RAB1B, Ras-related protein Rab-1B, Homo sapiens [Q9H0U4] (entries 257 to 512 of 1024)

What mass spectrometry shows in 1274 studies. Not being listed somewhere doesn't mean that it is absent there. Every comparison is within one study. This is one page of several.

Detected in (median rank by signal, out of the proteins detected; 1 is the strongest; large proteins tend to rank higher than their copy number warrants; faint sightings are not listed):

LGG275 astrocytoma cells — #690 of 5300 (1 study)
oral squamous cell carcinoma — #640 of 4600 (1 study)
liver endothelial cells — #870 of 8400 (1 study)
sonicate fluid — #500 of 2700 (1 study)
olfactory bulb — #520 of 3000 (2 studies, 500 to 540)
CD8+ T cells — #460 of 2400 (4 studies, 200 to 1100)
temporal cortex — #670 of 4800 (2 studies, 150 to 1200)
peripheral blood AML blasts — #720 of 5500 (1 study)
blood outgrowth endothelial cells — #880 of 8300 (1 study)
pancreatic stellate cells — #630 of 4200 (1 study)
HEK293T cells — #720 of 5500 (37 studies, middle half 360 to 1500)
NCI-H2030 cells — #730 of 5600 (2 studies, 670 to 780)
brain microvascular endothelial cells — #680 of 4900 (5 studies, 230 to 2600)
SW1463 cells — #900 of 8600 (1 study)
iPSC-derived midbrain progenitor cells — #800 of 6700 (1 study)
Patu-T cells — #520 of 2800 (1 study)
liver spheroids — #600 of 3600 (2 studies, 360 to 840)
2-cell embryo — #770 of 6100 (1 study)
AsPC-1 cells — #670 of 4600 (2 studies, 120 to 1200)
BE(2)-C cells — #740 of 5400 (2 studies, 650 to 820)
U251 cells — #820 of 6600 (2 studies, 330 to 1300)
MOLM-13 cells — #880 of 7600 (2 studies, 260 to 1500)
cardiac fibroblasts — #640 of 3900 (1 study)
saliva — #290 of 830 (4 studies, 190 to 370)
Jurkat cells — #720 of 5000 (14 studies, middle half 590 to 1100)
aortic endothelial cells — #800 of 6100 (2 studies)
kidney — #540 of 2700 (6 studies, 190 to 1200)
urinary bladder — #690 of 4600 (1 study)
acute myeloid leukemia cells — #670 of 4300 (1 study)
iPSC-derived cardiomyocytes — #810 of 6200 (5 studies, 440 to 2600)
left ventricle — #730 of 5000 (5 studies, 410 to 1700)
peripheral blood leukemia cells — #770 of 5600 (2 studies, 700 to 840)
high-grade glioma — #610 of 3500 (2 studies, 230 to 990)
stratum corneum — #620 of 3500 (1 study)
U2OS cells — #770 of 5400 (13 studies, middle half 420 to 1200)
iPSC-derived neurons — #850 of 6600 (5 studies, 200 to 1800)
hTERT-BJ-5ta fibroblasts — #500 of 2300 (1 study)
MDA-MB-231 cells — #720 of 4700 (26 studies, middle half 270 to 1100)
HCA2 fibroblasts — #470 of 2000 (1 study)
jejunal enteroids — #870 of 6700 (1 study)
SK-HEP-1 cells — #640 of 3600 (1 study)
HEK293 cells — #820 of 6000 (39 studies, middle half 440 to 1900)
brain organoids (Homo sapiens with Oropouche virus) — #770 of 5200 (1 study)
naive B cells — #610 of 3300 (2 studies, 170 to 1100)
epidermis — #460 of 1900 (3 studies, 350 to 760)
lung adenocarcinoma cells — #800 of 5600 (3 studies, 190 to 900)
brainstem — #680 of 4000 (1 study)
placenta — #480 of 2000 (2 studies, 110 to 850)
red blood cells — #270 of 650 (6 studies, 56 to 480)
umbilical cord blood — #500 of 2200 (1 study)
92-1 cells — #580 of 2900 (1 study)
intrahepatic cholangiocarcinoma cell lines — #560 of 2700 (1 study)
293T cells (Homo sapiens with Severe acute respiratory syndrome coronavirus 2) — #950 of 7600 (1 study)
VCaP cells — #920 of 7100 (1 study)
lens — #350 of 980 (1 study)
mature monocyte-derived dendritic cells — #680 of 3800 (1 study)
placental villi (Homo sapiens with Zika virus) — #630 of 3200 (1 study)
breast cell lines — #540 of 2300 (1 study)
kidney tubular epithelial cells — #1100 of 9200 (1 study)
T cells — #660 of 3500 (4 studies, 300 to 1000)
B cells — #600 of 2900 (3 studies, 170 to 2700)
temporal artery — #730 of 4200 (1 study)
germinal vesicle oocytes — #880 of 6000 (1 study)
fibroblasts — #860 of 5700 (6 studies, 100 to 3900)
monocyte-derived mature dendritic cells — #700 of 3900 (1 study)
placental villi — #640 of 3200 (1 study)
Purkinje cells — #660 of 3400 (1 study)
HPNE cells — #580 of 2600 (2 studies, 150 to 1000)
293T cells — #990 of 7600 (1 study)
LN-229 cells — #510 of 2000 (2 studies, 320 to 700)
NALM-6 cells — #1000 of 8100 (1 study)
bone marrow reticulocytes — #480 of 1700 (1 study)
THP-1 cells (Homo sapiens with Mycobacterium marinum) — #630 of 3100 (1 study)
A375 cells — #870 of 5800 (13 studies, middle half 510 to 1100)
dermal fibroblasts — #860 of 5700 (9 studies, middle half 390 to 1500)
Ishikawa cells — #950 of 6800 (1 study)
appendix — #520 of 2000 (1 study)
osteoblasts — #980 of 7100 (1 study)
peripheral blood mononuclear cells — #870 of 5500 (4 studies, 160 to 1700)
breast tumor — #750 of 4100 (7 studies, 320 to 1800)
SK-MEL-239 cells — #800 of 4700 (1 study)
KG-1a cells — #910 of 6000 (1 study)
WI-38 cells — #590 of 2500 (1 study)
substantia nigra — #840 of 5000 (2 studies, 740 to 930)
A431 cells — #850 of 5200 (2 studies, 530 to 1200)
frontal lobe — #640 of 3000 (1 study)
induced pluripotent stem cells — #1000 of 7300 (15 studies, middle half 760 to 1600)
intestinal organoids — #410 of 1200 (2 studies, 170 to 650)
SW480 cells — #980 of 6700 (8 studies, middle half 560 to 1500)
jejunal mucosa — #960 of 6400 (1 study)
HGEK-16 gingival keratinocytes (Homo sapiens with Aggregatibacter actinomycetemcomitans) — #690 of 3300 (1 study)
ME-1 cells — #910 of 5800 (1 study)
THP-1 cells (Homo sapiens with Semliki Forest virus) — #840 of 4900 (1 study)
1411H cells — #550 of 2100 (1 study)
intermediate monocytes — #770 of 4100 (1 study)
MRC-5 cells — #840 of 4700 (2 studies, 380 to 1300)
endothelial cells — #630 of 2700 (2 studies, 140 to 1100)
ARPE-19 cells — #990 of 6600 (2 studies, 390 to 1600)
iPSC-derived microglia — #840 of 4800 (4 studies, 210 to 1800)
monocyte-derived mature dendritic cells (Homo sapiens with Human alphaherpesvirus 2) — #760 of 3900 (1 study)
SUIT-2 cells — #620 of 2500 (1 study)
neuroblastoma cells — #640 of 2700 (2 studies, 520 to 760)
lung — #720 of 3400 (9 studies, middle half 440 to 860)
HGEK-16 gingival keratinocytes (Homo sapiens with Aggregatibacter aphrophilus) — #710 of 3300 (1 study)
pancreas — #990 of 6400 (3 studies, 380 to 2500)
meningioma — #570 of 2100 (1 study)
ovarian tumor — #1100 of 7300 (3 studies, 76 to 1300)
retina — #800 of 4100 (2 studies, 240 to 1400)
liver — #860 of 4700 (18 studies, middle half 470 to 1400)
BT-474 cells — #950 of 5800 (4 studies, 48 to 2900)
Caco-2 cells — #870 of 4900 (6 studies, 110 to 2300)
THP-1 macrophages — #870 of 4800 (8 studies, middle half 350 to 1100)
HGEK-16 gingival keratinocytes — #700 of 3100 (1 study)
tumor pericytes — #940 of 5600 (1 study)
WM239A cells — #1100 of 7200 (1 study)
amniotic fluid cells — #660 of 2700 (1 study)
myotubes — #750 of 3500 (2 studies, 560 to 930)
HGEK-16 gingival keratinocytes (Homo sapiens with Aggregatibacter aphrophilus with Aggregatibacter actinomycetemcomitans) — #730 of 3300 (1 study)
MM.1S cells — #960 of 5600 (6 studies, 280 to 2100)
dermal interstitial fluid — #380 of 900 (1 study)
tear fluid — #670 of 2700 (6 studies, 180 to 800)
Hep3B2.1-7 cells — #1000 of 6600 (1 study)
BJ-5ta cells — #1000 of 6400 (1 study)
ascending colon — #620 of 2300 (1 study)
NCI-H1650 cells — #760 of 3300 (1 study)
BxPC-3 cells — #760 of 3300 (3 studies, 720 to 820)
neural stem cells — #1200 of 8400 (2 studies, 85 to 2300)
lung tumor — #990 of 5700 (4 studies, 230 to 3100)
diffuse intrinsic pontine glioma cells — #670 of 2600 (1 study)
hepatic stellate cells — #1100 of 6400 (1 study)
liver sinusoidal endothelial cells — #1100 of 6800 (1 study)
lymph node — #600 of 2000 (1 study)
SUIT-2.028 cells — #560 of 1700 (1 study)
A2780 cells — #1100 of 7300 (3 studies, 460 to 2900)
infected red blood cells (Plasmodium falciparum with Homo sapiens) — #580 of 1900 (1 study)
NLF cells — #800 of 3600 (1 study)
placenta barrier model — #1100 of 7000 (1 study)
iPSC-derived midbrain dopaminergic neurons — #1100 of 6800 (2 studies, 990 to 1200)
uterine fluid — #670 of 2400 (1 study)
mature monocyte-derived dendritic cells (Homo sapiens with human herpesvirus 1) — #840 of 3800 (1 study)
foreskin fibroblasts — #750 of 3000 (3 studies, 450 to 1900)
HFF-1 cells (Homo sapiens with Monkeypox virus) — #760 of 3000 (1 study)
mammary epithelial and breast cancer cell lines — #900 of 4300 (1 study)
SK-N-BE(2) cells (Homo sapiens with Human alphaherpesvirus 3) — #1000 of 5600 (1 study)
A549 cells — #1100 of 6500 (23 studies, middle half 620 to 1800)
A673 cells — #1100 of 5900 (2 studies, 840 to 1300)
neural progenitor cells — #1100 of 5700 (5 studies, 520 to 5100)
A549 cells (Homo sapiens with Influenza A virus) — #1300 of 8600 (3 studies, 1200 to 2800)
colon mucosa — #860 of 3700 (4 studies, 260 to 1300)
myoblasts (Homo sapiens with Zika virus) — #800 of 3300 (1 study)
HepAD38 cells — #930 of 4400 (1 study)
OCI-AML2 cells — #1000 of 5200 (2 studies, 890 to 1200)
heart left ventricle — #920 of 4300 (4 studies, 420 to 4400)
monocyte-derived mature dendritic cells (Homo sapiens with Human alphaherpesvirus 1) — #890 of 3900 (1 study)
HCT116 cells — #1100 of 5600 (28 studies, middle half 540 to 1600)
T-REx-293 cells — #1400 of 8900 (1 study)
LS174T cells — #990 of 4700 (2 studies, 530 to 1500)
wound fluid — #400 of 750 (1 study)
3D bone model — #840 of 3300 (1 study)
MEG-01 cells — #1200 of 7300 (2 studies, 1200 to 1300)
coronary artery endothelial cells — #1000 of 4700 (3 studies, 960 to 1000)
SK-N-BE(2) cells — #1100 of 5600 (1 study)
gastric tumor tissue immune cells — #590 of 1600 (1 study)
KM12 cells — #1200 of 6700 (1 study)
MCF7-TR cells — #520 of 1300 (1 study)
HPAF-II cells — #910 of 3800 (2 studies, 860 to 950)
olfactory neuroepithelial cells — #800 of 2900 (1 study)
iPSC-derived macrophages — #990 of 4500 (4 studies, 230 to 1700)
myocardium — #1100 of 6000 (1 study)
myospheres — #740 of 2500 (1 study)
RMG-1 cells — #750 of 2500 (1 study)
type 1 skeletal muscle fibers — #650 of 1900 (1 study)
LNCaP cells — #940 of 4000 (7 studies, 100 to 2300)
RCC4 cells — #1200 of 6300 (1 study)
hippocampus — #1000 of 4500 (2 studies, 450 to 1600)
chronic lymphocytic leukemia cells — #950 of 4000 (2 studies, 850 to 1100)
Burkitt lymphoma tumor — #1000 of 4900 (1 study)
KM12C cells — #1200 of 6800 (1 study)
kidney organoids — #940 of 3800 (2 studies, 760 to 1100)
ABC-1 cells — #880 of 3300 (1 study)
melanoma — #1300 of 7300 (3 studies, 290 to 3000)
colon — #1000 of 4300 (8 studies, middle half 650 to 1500)
SKM-1 cells — #1200 of 6000 (1 study)
MO3.13 cells — #600 of 1500 (2 studies, 120 to 1100)
iPSC-derived retinal pigment epithelium — #1300 of 7600 (1 study)
Capan-2 cells — #930 of 3700 (2 studies, 870 to 990)
exocrine pancreas parenchyma — #760 of 2500 (1 study)
A431/CCKBR cells — #910 of 3500 (1 study)
CFPAC-1 cells — #740 of 2300 (1 study)
JHOC-5 cells — #1300 of 6900 (2 studies, 100 to 2500)
H292 cells — #640 of 1700 (1 study)
UPMM3 cells — #890 of 3200 (1 study)
MDA-MB-468 cells — #1200 of 6200 (4 studies, 680 to 3400)
esophagus — #1100 of 4600 (4 studies, 540 to 1600)
neurons — #1200 of 5800 (1 study)
UPMD2 cells — #880 of 3200 (1 study)
SK-BR-3 cells — #1100 of 4500 (2 studies, 420 to 1700)
SET-2 cells — #1200 of 5900 (1 study)
double-positive cells — #1200 of 5800 (1 study)
skin fibroblasts — #1100 of 4500 (5 studies, 520 to 1400)
RERF-LC-KJ cells — #900 of 3300 (1 study)
MRC-5 cells (Homo sapiens with Simian adenovirus Y25 with Severe acute respiratory syndrome coronavirus 2) — #1200 of 5900 (1 study)
HCCLM3 cells — #1200 of 5800 (1 study)
carotid artery — #740 of 2200 (1 study)
skeletal muscle — #760 of 2300 (14 studies, middle half 600 to 910)
urothelial tumoroids — #990 of 3800 (1 study)
myoblasts — #830 of 2700 (2 studies, 770 to 890)
bone marrow mesenchymal stromal cells — #1100 of 4800 (2 studies, 1000 to 1200)
iris — #850 of 2800 (1 study)
synovial fibroblasts — #1000 of 4100 (2 studies, 920 to 1100)
CD4+CCR6+ T cells — #1100 of 5000 (1 study)
cerebral organoids — #1300 of 6100 (7 studies, 47 to 3000)
urine — #780 of 2300 (4 studies, 290 to 1300)
epidermis of skin equivalent — #980 of 3700 (1 study)
colon goblet cells — #1300 of 6800 (1 study)
urothelial tumor cells — #990 of 3700 (1 study)
tonsil — #980 of 3600 (2 studies, 210 to 1700)
ReN-derived astrocytes — #790 of 2300 (1 study)
mesenchymal stem cells — #1100 of 4800 (4 studies, 880 to 1300)
A549-hACE2 cells (Homo sapiens with Severe acute respiratory syndrome coronavirus 2) — #1400 of 6700 (1 study)
A549-hACE2 cells — #1400 of 6700 (1 study)
A549 cells (Homo sapiens with Human adenovirus C serotype 5) — #1200 of 5600 (1 study)
pancreatic duct-like organoids — #1200 of 5200 (2 studies, 1100 to 1300)
reticulocytes — #570 of 1200 (1 study)
OKF6/TERT1 cells — #1100 of 4100 (1 study)
hepatocytes — #1100 of 4100 (7 studies, 430 to 2100)
NB4 cells — #1300 of 6000 (1 study)
astrocytes (Homo sapiens with Human immunodeficiency virus 1 with Severe acute respiratory syndrome coronavirus 2) — #1200 of 5600 (1 study)
cardiac organoids — #1200 of 5000 (2 studies)
monocytes — #900 of 2800 (3 studies, 150 to 900)
astrocytes (Homo sapiens with Severe acute respiratory syndrome coronavirus 2) — #1300 of 5600 (1 study)
1321N1 cells — #1800 of 11000 (1 study)
tumor — #1300 of 6200 (1 study)
pericytes — #1400 of 6500 (1 study)
type 2 skeletal muscle fibers — #740 of 1900 (1 study)
blastocyst — #1300 of 5800 (1 study)
kidney tubulointerstitium — #1400 of 6800 (1 study)
podocytes — #880 of 2700 (2 studies, 730 to 1000)
U937 cells — #1200 of 5400 (6 studies, 510 to 1900)
carotid atherosclerotic plaque — #1100 of 4400 (1 study)
white matter — #860 of 2600 (5 studies, 190 to 990)
Mono-Mac-6 cells — #1300 of 6000 (1 study)
MelJuSo cells — #1200 of 5000 (2 studies, 1000 to 1400)
iPSC-derived cortical neurons — #1300 of 5500 (2 studies, 550 to 2000)
pancreatic stroma — #770 of 2000 (1 study)
uterosacral ligament — #510 of 870 (1 study)
UPMM2 cells — #940 of 3000 (1 study)
left atrium — #1200 of 5300 (1 study)
intestine — #840 of 2400 (2 studies, 750 to 930)
C3A cells — #1000 of 3400 (1 study)
trophoblast stem cells — #1200 of 5200 (2 studies, 1000 to 1500)
SK-N-SH cells (Homo sapiens with West Nile virus) — #980 of 3200 (1 study)
N/TERT keratinocytes — #1200 of 4700 (1 study)
D283 Med cells — #1700 of 9600 (1 study)
cancer-associated fibroblasts — #1400 of 6700 (2 studies, 1200 to 1700)
NUGC-4 cells — #850 of 2300 (1 study)